# Sfrp5, Secreted frizzled-related protein 5 in Mus musculus

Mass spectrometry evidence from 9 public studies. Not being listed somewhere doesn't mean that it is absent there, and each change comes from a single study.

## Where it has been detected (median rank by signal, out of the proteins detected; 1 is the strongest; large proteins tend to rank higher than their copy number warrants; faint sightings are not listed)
  sciatic nerve: #2200 of 7000 (3 studies, 2200 to 3100)
  pancreatic islets: #3800 of 7200 (4 studies, 2800 to 4000)
  dorsal root ganglion: #4500 of 8800 (2 studies, 4400 to 4600)
  subcutaneous adipose tissue: #5000 of 8700 (1 study)
  visceral adipose tissue: #5300 of 8700 (1 study)

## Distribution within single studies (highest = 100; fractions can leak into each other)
  sciatic nerve 100, dorsal root ganglion 32

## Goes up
  sciatic nerve of C57BL/6J mice | 14-week-old vs 4-week-old females | 2.2-fold (n=3)